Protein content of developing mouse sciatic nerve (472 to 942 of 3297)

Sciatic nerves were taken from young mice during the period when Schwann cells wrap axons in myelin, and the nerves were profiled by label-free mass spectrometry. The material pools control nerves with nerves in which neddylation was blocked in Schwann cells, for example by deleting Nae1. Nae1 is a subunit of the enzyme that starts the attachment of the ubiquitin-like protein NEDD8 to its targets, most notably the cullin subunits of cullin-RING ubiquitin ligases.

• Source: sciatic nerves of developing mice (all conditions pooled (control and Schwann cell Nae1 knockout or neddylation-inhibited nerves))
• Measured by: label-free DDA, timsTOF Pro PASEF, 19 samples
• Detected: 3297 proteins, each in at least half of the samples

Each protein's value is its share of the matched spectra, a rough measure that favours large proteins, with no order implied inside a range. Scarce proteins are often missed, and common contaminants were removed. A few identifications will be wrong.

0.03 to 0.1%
gene	description
Aak1	AP2-associated protein kinase 1
Abhd12	Lysophosphatidylserine lipase ABHD12
Acadvl	Very long-chain specific acyl-CoA dehydrogenase, mitochondrial
Acox1	Peroxisomal acyl-coenzyme A oxidase 1
Actr2	Actin-related protein 2
Adam10	Disintegrin and metalloproteinase domain-containing protein 10
Add3	Gamma-adducin
Adh5	Alcohol dehydrogenase class-3
Adsl	Adenylosuccinate lyase
Afm	Afamin
Ak1	Adenylate kinase isoenzyme 1
Anxa1	Annexin A1
Arl1	ADP-ribosylation factor-like protein 1
Art3	Ecto-ADP-ribosyltransferase 3
Aspa	Aspartoacylase
Atl3	Atlastin-3
Atp1b1	Sodium/potassium-transporting ATPase subunit beta-1
Atp5pb	ATP synthase peripheral stalk subunit b, mitochondrial
Atp5pd	ATP synthase peripheral stalk subunit d, mitochondrial
Atp5po	ATP synthase peripheral stalk subunit OSCP, mitochondrial
Atp6v1h	V-type proton ATPase subunit H
Atxn10	Ataxin-10
Basp1	Brain acid soluble protein 1
Bcam	Basal cell adhesion molecule
Bin1	Myc box-dependent-interacting protein 1
Bpnt1	3'(2'),5'-bisphosphate nucleotidase 1
Bsg	Basigin
C1qbp	Complement component 1 Q subcomponent-binding protein, mitochondrial
Ca3	Carbonic anhydrase 3
Capza2	F-actin-capping protein subunit alpha-2
Carns1	Carnosine synthase 1
Cd81	CD81 antigen
Clasp2	CLIP-associating protein 2
Clic1	Chloride intracellular channel protein 1
Cnn3	Calponin-3
Cntn1	Contactin-1
Col3a1	Collagen alpha-1(III) chain
Col4a1	Collagen alpha-1(IV) chain
Col5a1	Collagen alpha-1(V) chain
Cops2	COP9 signalosome complex subunit 2
Cops4	COP9 signalosome complex subunit 4
Cse1l	Exportin-2
Csnk2a1	Casein kinase II subunit alpha
Ctnna3	Catenin alpha-3
Cyc1	Cytochrome c1, heme protein, mitochondrial
Cyp51a1	Lanosterol 14-alpha demethylase
Cyrib	CYFIP-related Rac1 interactor B
Dbn1	Drebrin
Dctn2	Dynactin subunit 2
Ddah1	N(G),N(G)-dimethylarginine dimethylaminohydrolase 1
Ddx17	Probable ATP-dependent RNA helicase DDX17
Decr1	2,4-dienoyl-CoA reductase [(3E)-enoyl-CoA-producing], mitochondrial
Dhrs1	Dehydrogenase/reductase SDR family member 1
Dld	Dihydrolipoyl dehydrogenase, mitochondrial
Dnpep	Aspartyl aminopeptidase
Dock7	Dedicator of cytokinesis protein 7
Dstn	Destrin
Eci1	Enoyl-CoA delta isomerase 1, mitochondrial
Ecpas	Proteasome adapter and scaffold protein ECM29
Eif2s3x	Eukaryotic translation initiation factor 2 subunit 3, X-linked
Eif3e	Eukaryotic translation initiation factor 3 subunit E
Eif4a2	Eukaryotic initiation factor 4A-II
Eif4g1	Eukaryotic translation initiation factor 4 gamma 1
Endod1	Endonuclease domain-containing 1 protein
Entpd2	Ectonucleoside triphosphate diphosphohydrolase 2
Ezr	Ezrin
Fbxo2	F-box only protein 2
Fdft1	Squalene synthase
Fh	Fumarate hydratase, mitochondrial
Flnc	Filamin-C
Fyn	Tyrosine-protein kinase Fyn
G6pdx	Glucose-6-phosphate 1-dehydrogenase X
Galk1	Galactokinase
Gcn1	Stalled ribosome sensor GCN1
Git1	ARF GTPase-activating protein GIT1
Gnas	Guanine nucleotide-binding protein G(s) subunit alpha isoforms short
Gnb2	Guanine nucleotide-binding protein G(I)/G(S)/G(T) subunit beta-2
Gstm2	Glutathione S-transferase Mu 2
Gyg1	Glycogenin-1
H3-5/H3-3a	Histone H3.3C
Hars1	Histidine--tRNA ligase, cytoplasmic
Hmgb1	High mobility group protein B1
Hnrnpa1	Heterogeneous nuclear ribonucleoprotein A1
Hnrnpa3	Heterogeneous nuclear ribonucleoprotein A3
Hnrnph1	Heterogeneous nuclear ribonucleoprotein H
Hsd17b10	3-hydroxyacyl-CoA dehydrogenase type-2
Ilk	Scaffold protein ILK
Ina	Alpha-internexin
Inf2	Inverted formin-2
Ipo7	Importin-7
Iqgap2	Ras GTPase-activating-like protein IQGAP2
Itih1	Inter-alpha-trypsin inhibitor heavy chain H1
Itih2	Inter-alpha-trypsin inhibitor heavy chain H2
Itih3	Inter-alpha-trypsin inhibitor heavy chain H3
Itih4	Inter alpha-trypsin inhibitor, heavy chain 4
Kank2	KN motif and ankyrin repeat domain-containing protein 2
Klc1	Kinesin light chain 1
Kng1	Kininogen-1
Kpna3	Importin subunit alpha-4
L1cam	Neural cell adhesion molecule L1
Lama5	Laminin subunit alpha-5
Maoa	Amine oxidase [flavin-containing] A
Mapk3	Mitogen-activated protein kinase 3
Mapt	Microtubule-associated protein tau
Matr3	Matrin-3
Me1	NADP-dependent malic enzyme
Mgll	Monoglyceride lipase
Mical1	[F-actin]-monooxygenase MICAL1
Mlec	Malectin
Mpi	Mannose-6-phosphate isomerase
Mthfd1l	Monofunctional C1-tetrahydrofolate synthase, mitochondrial
Mvd	Diphosphomevalonate decarboxylase
Mvk	Mevalonate kinase
Myl12b	Myosin regulatory light chain 12B
Naga	Alpha-N-acetylgalactosaminidase
Nap1l4	Nucleosome assembly protein 1-like 4
Ncdn	Neurochondrin
Nckap1	Nck-associated protein 1
Ncl	Nucleolin
Ndufa10	NADH dehydrogenase [ubiquinone] 1 alpha subcomplex subunit 10, mitochondrial
Nfasc	Neurofascin
Npm1	Nucleophosmin
Nucb1	Nucleobindin-1
Opa1	Dynamin-like GTPase OPA1, mitochondrial
Pafah1b2	Platelet-activating factor acetylhydrolase IB subunit alpha2
Pc	Pyruvate carboxylase, mitochondrial
Pdha1	Pyruvate dehydrogenase E1 component subunit alpha, somatic form, mitochondrial
Pdhb	Pyruvate dehydrogenase E1 component subunit beta, mitochondrial
Pex19	Peroxisomal biogenesis factor 19
Pfkm	ATP-dependent 6-phosphofructokinase, muscle type
Pgm1	Phosphoglucomutase-1
Pgm2l1	Glucose 1,6-bisphosphate synthase
Phb2	Prohibitin-2
Picalm	Phosphatidylinositol-binding clathrin assembly protein
Pitpna	Phosphatidylinositol transfer protein alpha isoform
Plcb3	1-phosphatidylinositol 4,5-bisphosphate phosphodiesterase beta-3
Plcd1	1-phosphatidylinositol 4,5-bisphosphate phosphodiesterase delta-1
Ppib	Peptidyl-prolyl cis-trans isomerase B
Ppp3ca	Protein phosphatase 3 catalytic subunit alpha
Prpf8	Pre-mRNA-processing-splicing factor 8
Psap	Prosaposin
Psma2	Proteasome subunit alpha type-2
Psmc2	26S proteasome regulatory subunit 7
Psmc4	26S proteasome regulatory subunit 6B
Psmc6	26S proteasome regulatory subunit 10B
Psmd11	26S proteasome non-ATPase regulatory subunit 11
Psmd13	26S proteasome non-ATPase regulatory subunit 13
Psmd5	26S proteasome non-ATPase regulatory subunit 5
Psme1	Proteasome activator complex subunit 1
Pxdn	Peroxidasin homolog
Rab5a	Ras-related protein Rab-5A
Rab5c	Ras-related protein Rab-5C
Rab7a	Ras-related protein Rab-7a
Rap1a	Ras-related protein Rap-1A
Rars1	Arginine--tRNA ligase, cytoplasmic
Rcn2	Reticulocalbin-2
Rdx	Radixin
Rpl9	Large ribosomal subunit protein uL6
Rplp2	Large ribosomal subunit protein P2
Rps10	Small ribosomal subunit protein eS10
Rps17	Small ribosomal subunit protein eS17
Rps27a	Ubiquitin-ribosomal protein eS31 fusion protein
Rps3a	Small ribosomal subunit protein eS1
Rsu1	Ras suppressor protein 1
Rtcb	RNA-splicing ligase RtcB homolog
Rtkn	Rhotekin
Rtn1	Reticulon-1
Rufy3	Protein RUFY3
S100a10	Protein S100-A10
Scfd1	Sec1 family domain-containing protein 1
Septin11	Septin-11
Septin8	Septin-8
Serhl	Serine hydrolase-like protein
Serpinf1	Pigment epithelium-derived factor
Sf3b3	Splicing factor 3B subunit 3
Sfpq	Splicing factor, proline- and glutamine-rich
Sfxn3	Sideroflexin-3
Slc25a3	Solute carrier family 25 member 3
Snx2	Sorting nexin-2
Spag9	C-Jun-amino-terminal kinase-interacting protein 4
Srm	Spermidine synthase
Stat1	Signal transducer and activator of transcription 1
Stip1	Stress-induced-phosphoprotein 1
Stk39	STE20/SPS1-related proline-alanine-rich protein kinase
Strap	Serine-threonine kinase receptor-associated protein
Sucla2	Succinate--CoA ligase [ADP-forming] subunit beta, mitochondrial
Susd2	Sushi domain-containing protein 2
Tagln2	Transgelin-2
Tgm2	Protein-glutamine gamma-glutamyltransferase 2
Thop1	Thimet oligopeptidase
Tjp2	Tight junction protein 2
Tmed10	Transmembrane emp24 domain-containing protein 10
Tmed2	Transmembrane emp24 domain-containing protein 2
Tmpo	Lamina-associated polypeptide 2, isoforms beta/delta/epsilon/gamma
Tnks1bp1	182 kDa tankyrase-1-binding protein
Tnpo1	Transportin-1
Tns3	Tensin-3
Tpr	Nucleoprotein TPR
Tpt1	Translationally-controlled tumor protein
Ttll12	Tubulin--tyrosine ligase-like protein 12
Tuba1b	Tubulin alpha-1B chain
Tubb6	Tubulin beta-6 chain
Tufm	Elongation factor Tu, mitochondrial
Uba2	SUMO-activating enzyme subunit 2
Ugp2	UTP--glucose-1-phosphate uridylyltransferase
Uso1	General vesicular transport factor p115
Usp14	Ubiquitin carboxyl-terminal hydrolase 14
Ywhah	14-3-3 protein eta

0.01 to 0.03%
gene	description
Abcd3	ATP-binding cassette sub-family D member 3
Abce1	ATP-binding cassette sub-family E member 1
Acad9	Complex I assembly factor ACAD9, mitochondrial
Acadm	Medium-chain specific acyl-CoA dehydrogenase, mitochondrial
Acads	Short-chain specific acyl-CoA dehydrogenase, mitochondrial
Acot1	Acyl-coenzyme A thioesterase 1
Acot7	Cytosolic acyl coenzyme A thioester hydrolase
Acsl1	Long-chain-fatty-acid--CoA ligase 1
Actn1	Alpha-actinin-1
Actr10	Actin-related protein 10
Add2	Beta-adducin
Adss2	Adenylosuccinate synthetase isozyme 2
Aebp1	Adipocyte enhancer-binding protein 1
Afap1l2	Actin filament-associated protein 1-like 2
Ahcyl1	S-adenosylhomocysteine hydrolase-like protein 1
Aldoc	Fructose-bisphosphate aldolase C
Amph	Amphiphysin
Ankfy1	Rabankyrin-5
Anks1a	Ankyrin repeat and SAM domain-containing protein 1A
Anp32e	Acidic leucine-rich nuclear phosphoprotein 32 family member E
Anxa3	Annexin A3
Anxa4	Annexin A4
Ap1g1	AP-1 complex subunit gamma-1
Apeh	Acylamino-acid-releasing enzyme
Apex1	DNA repair nuclease/redox regulator APEX1
Apoh	Beta-2-glycoprotein 1
Appl1	DCC-interacting protein 13-alpha
Arf3	ADP-ribosylation factor 3
Arhgap1	Rho GTPase-activating protein 1
Arhgef10	Rho guanine nucleotide exchange factor 10
Arl8a	ADP-ribosylation factor-like protein 8A
Arpc1b	Actin-related protein 2/3 complex subunit 1B
Arvcf	Splicing regulator ARVCF
Asah1	Acid ceramidase
Aspn	Asporin
Atl1	Atlastin-1
Atp2b1	Plasma membrane calcium-transporting ATPase 1
Atp5f1c	ATP synthase F(1) complex subunit gamma, mitochondrial
Atp6v0a1	V-type proton ATPase 116 kDa subunit a 1
Atp6v1c1	V-type proton ATPase subunit C 1
Bdh1	D-beta-hydroxybutyrate dehydrogenase, mitochondrial
Bzw1	eIF5-mimic protein 2
C4b	Complement C4-B
Cab39	Calcium-binding protein 39
Cab39l	Calcium-binding protein 39-like
Cadm3	Cell adhesion molecule 3
Camk2b	Calcium/calmodulin-dependent protein kinase type II subunit beta
Camk2d	Calcium/calmodulin-dependent protein kinase type II subunit delta
Capg	Macrophage-capping protein
Capza1	F-actin-capping protein subunit alpha-1
Capzb	F-actin-capping protein subunit beta
Cast	Calpastatin
Ccdc47	PAT complex subunit CCDC47
Cdh1	Cadherin-1
Cers2	Ceramide synthase 2
Cfl2	Cofilin-2
Clip2	CAP-Gly domain-containing linker protein 2
Col18a1	Collagen alpha-1(XVIII) chain
Col5a2	Collagen alpha-2(V) chain
Comt	Catechol O-methyltransferase
Cope	Coatomer subunit epsilon
Copg2	Coatomer subunit gamma-2
Cops3	COP9 signalosome complex subunit 3
Coro1a	Coronin-1A
Coro1c	Coronin-1C
Coro7	Coronin-7
Cox4i1	Cytochrome c oxidase subunit 4 isoform 1, mitochondrial
Ctsb	Cathepsin B
Cttn	Src substrate cortactin
Cul3	Cullin-3
Cyb5a	Cytochrome b5
Dbnl	Drebrin-like protein
Ddx5	Probable ATP-dependent RNA helicase DDX5
Ddx6	Probable ATP-dependent RNA helicase DDX6
Dhx15	ATP-dependent RNA helicase DHX15
Dlat	Dihydrolipoyllysine-residue acetyltransferase component of pyruvate dehydrogenase complex, mitochondrial
Dlst	Dihydrolipoyllysine-residue succinyltransferase component of 2-oxoglutarate dehydrogenase complex, mitochondrial
Dnm3	Dynamin-3
Dynll1	Dynein light chain 1, cytoplasmic
Eef1b	Elongation factor 1-beta
Eef1d	Elongation factor 1-delta
Eif2s1	Eukaryotic translation initiation factor 2 subunit 1
Eif3c	Eukaryotic translation initiation factor 3 subunit C
Eif3d	Eukaryotic translation initiation factor 3 subunit D
Eif3h	Eukaryotic translation initiation factor 3 subunit H
Eif3i	Eukaryotic translation initiation factor 3 subunit I
Eif3m	Eukaryotic translation initiation factor 3 subunit M
Emc1	ER membrane protein complex subunit 1
Eml1	Echinoderm microtubule-associated protein-like 1
Eno3	Beta-enolase
Eps15	Epidermal growth factor receptor substrate 15
Eps15l1	Epidermal growth factor receptor substrate 15-like 1
Erlin2	Erlin-2
Erp44	Endoplasmic reticulum resident protein 44
Etf1	Eukaryotic peptide chain release factor subunit 1
F2	Prothrombin
Fbln5	Fibulin-5
Fkbp10	Peptidyl-prolyl cis-trans isomerase FKBP10
Fkbp8	Peptidyl-prolyl cis-trans isomerase FKBP8
Flot1	Flotillin-1
Fmnl2	Formin-like protein 2
Frmd8	FERM domain-containing protein 8
Gamt	Guanidinoacetate N-methyltransferase
Gfpt1	Glutamine--fructose-6-phosphate aminotransferase [isomerizing] 1
Gjc3	Gap junction gamma-3 protein
Glo1	Lactoylglutathione lyase
Glrx3	Glutaredoxin-3
Gls	Glutaminase kidney isoform, mitochondrial
Glul	Glutamine synthetase
Gmps	GMP synthase [glutamine-hydrolyzing]
Gna11	Guanine nucleotide-binding protein subunit alpha-11
Gnai1	Guanine nucleotide-binding protein G(i) subunit alpha-1
Gnao1	Guanine nucleotide-binding protein G(o) subunit alpha
Gps1	COP9 signalosome complex subunit 1
Gspt1	Eukaryotic peptide chain release factor GTP-binding subunit ERF3A
Gsr	Glutathione reductase, mitochondrial
H2ac25/Hist1h2af/H2ac12/…	Histone H2A type 3
H2az1/H2az2	Histone H2A.Z
Hadh	Hydroxyacyl-coenzyme A dehydrogenase, mitochondrial
Hdhd2	Haloacid dehalogenase-like hydrolase domain-containing protein 2
Hibch	3-hydroxyisobutyryl-CoA hydrolase, mitochondrial
Hnrnpab	Heterogeneous nuclear ribonucleoprotein A/B
Hnrnpd	Heterogeneous nuclear ribonucleoprotein D0
Hnrnpf	Heterogeneous nuclear ribonucleoprotein F
Hprt1	Hypoxanthine-guanine phosphoribosyltransferase
Hsd17b12	Very-long-chain 3-oxoacyl-CoA reductase
Iars1	Isoleucine--tRNA ligase, cytoplasmic
Iars2	Isoleucine--tRNA ligase, mitochondrial
Idh3a	Isocitrate dehydrogenase [NAD] subunit alpha, mitochondrial
Igf2bp2	Insulin-like growth factor 2 mRNA-binding protein 2
Ighg1	Ig gamma-1 chain C region secreted form
Ighg2b	Immunoglobulin heavy constant gamma 2B
Igkc	Immunoglobulin kappa constant
Ilf2	Interleukin enhancer-binding factor 2
Inpp1	Inositol polyphosphate 1-phosphatase
Isoc1	Isochorismatase domain-containing protein 1
Itga7	Integrin alpha-7
Kars1	Lysine--tRNA ligase
Khsrp	Far upstream element-binding protein 2
Kif5a	Kinesin heavy chain isoform 5A
Kif5c	Kinesin heavy chain isoform 5C
Ktn1	Kinectin
Map6	Microtubule-associated protein 6
Mapre3	Microtubule-associated protein RP/EB family member 3
Mat2a	S-adenosylmethionine synthase isoform type-2
Metap2	Methionine aminopeptidase 2
Mprip	Myosin phosphatase Rho-interacting protein
Mrc2	C-type mannose receptor 2
Myo6	Unconventional myosin-VI
Naca	Nascent polypeptide-associated complex subunit alpha, muscle-specific form
Nae1	NEDD8-activating enzyme E1 regulatory subunit
Napa	Alpha-soluble NSF attachment protein
Napb	Beta-soluble NSF attachment protein
Ndufa9	NADH dehydrogenase [ubiquinone] 1 alpha subcomplex subunit 9, mitochondrial
Ndufb8	NADH dehydrogenase [ubiquinone] 1 beta subcomplex subunit 8, mitochondrial
Ndufs3	NADH dehydrogenase [ubiquinone] iron-sulfur protein 3, mitochondrial
Ndufv1	NADH dehydrogenase [ubiquinone] flavoprotein 1, mitochondrial
Niban1	Protein Niban 1
Nme1	Nucleoside diphosphate kinase A
Nono	Non-POU domain-containing octamer-binding protein
Npepl1	Probable aminopeptidase NPEPL1
Nras	GTPase NRas
Nsfl1c	NSFL1 cofactor p47
Nt5c	5'(3')-deoxyribonucleotidase, cytosolic type
Oat	Ornithine aminotransferase, mitochondrial
Ola1	Obg-like ATPase 1
Osbpl1a	Oxysterol-binding protein-related protein 1
P01864	Ig gamma-2A chain C region secreted form
P3h1	Prolyl 3-hydroxylase 1
Pafah1b1	Platelet-activating factor acetylhydrolase IB subunit beta
Pak2	Serine/threonine-protein kinase PAK 2
Papss1	Bifunctional 3'-phosphoadenosine 5'-phosphosulfate synthase 1
Parva	Alpha-parvin
Pfn1	Profilin-1
Pgm2	Phosphopentomutase
Pgp	Glycerol-3-phosphate phosphatase
Phb1	Prohibitin 1
Plod1	Procollagen-lysine,2-oxoglutarate 5-dioxygenase 1
Plp1	Myelin proteolipid protein
Plxnb3	Plexin-B3
Ppa1	Inorganic pyrophosphatase
Ppp1cb	Serine/threonine-protein phosphatase PP1-beta catalytic subunit
Ppp1r7	Protein phosphatase 1 regulatory subunit 7
Ppp2r2a	Serine/threonine-protein phosphatase 2A 55 kDa regulatory subunit B alpha isoform
Prkar1a	cAMP-dependent protein kinase type I-alpha regulatory subunit
Prkar2a	cAMP-dependent protein kinase type II-alpha regulatory subunit
Prkca	Protein kinase C alpha type
Prkcsh	Glucosidase 2 subunit beta
Prmt1	Protein arginine N-methyltransferase 1
Prps2	Ribose-phosphate pyrophosphokinase 2
Psma1	Proteasome subunit alpha type-1
Psma4	Proteasome subunit alpha type-4
Psma5	Proteasome subunit alpha type-5
Psma6	Proteasome subunit alpha type-6
Psma7	Proteasome subunit alpha type-7
Psmb1	Proteasome subunit beta type-1
Psmb4	Proteasome subunit beta type-4
Psmb5	Proteasome subunit beta type-5
Psmb7	Proteasome subunit beta type-7
Psmc1	26S proteasome regulatory subunit 4
Psmc5	26S proteasome regulatory subunit 8
Psmd3	26S proteasome non-ATPase regulatory subunit 3
Psme2	Proteasome activator complex subunit 2
Ptges3	Prostaglandin E synthase 3
Ptpa	Serine/threonine-protein phosphatase 2A activator
Ptpn11	Tyrosine-protein phosphatase non-receptor type 11
Ptpn23	Tyrosine-protein phosphatase non-receptor type 23
Pxn	Paxillin
Pygm	Glycogen phosphorylase, muscle form
Qki	KH domain-containing RNA-binding protein QKI
Rab10	Ras-related protein Rab-10
Rab18	Ras-related protein Rab-18
Rab6a	Ras-related protein Rab-6A
Rock2	Rho-associated protein kinase 2
Rpl12	Large ribosomal subunit protein uL11
Rpl5	Large ribosomal subunit protein uL18
Rps4x	Small ribosomal subunit protein eS4
Ruvbl1	RuvB-like 1
Ruvbl2	RuvB-like 2
Sae1	SUMO-activating enzyme subunit 1
Sbspon	Somatomedin-B and thrombospondin type-1 domain-containing protein
Sec23b	Protein transport protein Sec23B
Secisbp2l	Selenocysteine insertion sequence-binding protein 2-like
Serbp1	SERPINE1 mRNA-binding protein 1
Serpina6	Corticosteroid-binding globulin
Serpinb1a	Leukocyte elastase inhibitor A
Serpinf2	Alpha-2-antiplasmin
Sf3b1	Splicing factor 3B subunit 1
Slc25a10	Mitochondrial dicarboxylate carrier
Slc3a2	Amino acid transporter heavy chain SLC3A2
Smoc2	SPARC-related modular calcium-binding protein 2
Snta1	Alpha-1-syntrophin
Snx4	Sorting nexin-4
Snx6	Sorting nexin-6
Snx7	Sorting nexin-7
Spart	Spartin
Ssr4	Translocon-associated protein subunit delta
St13	Hsc70-interacting protein
Stt3a	Dolichyl-diphosphooligosaccharide--protein glycosyltransferase subunit STT3A
Stx1b	Syntaxin-1B
Sugt1	Protein SGT1 homolog
Surf4	Surfeit locus protein 4
Tardbp	TAR DNA-binding protein 43
Tbcd	Tubulin-specific chaperone D
Tecr	Very-long-chain enoyl-CoA reductase
Tmod2	Tropomodulin-2
Tom1	Target of Myb1 membrane trafficking protein
Tom1l2	TOM1-like protein 2
Tomm70	Mitochondrial import receptor subunit TOM70
Tpm3	Tropomyosin alpha-3 chain
Trim2	Tripartite motif-containing protein 2
Txnl1	Thioredoxin-like protein 1
Uap1l1	UDP-N-acetylhexosamine pyrophosphorylase-like protein 1
Uba3	NEDD8-activating enzyme E1 catalytic subunit
Uba6	Ubiquitin-like modifier-activating enzyme 6
Ubqln1	Ubiquilin-1
Ubr4	E3 ubiquitin-protein ligase UBR4
Upf1	Regulator of nonsense transcripts 1
Uqcrfs1	Cytochrome b-c1 complex subunit Rieske, mitochondrial
Urod	Uroporphyrinogen decarboxylase
Vsnl1	Visinin-like protein 1
Xpnpep1	Xaa-Pro aminopeptidase 1
Yars1	Tyrosine--tRNA ligase, cytoplasmic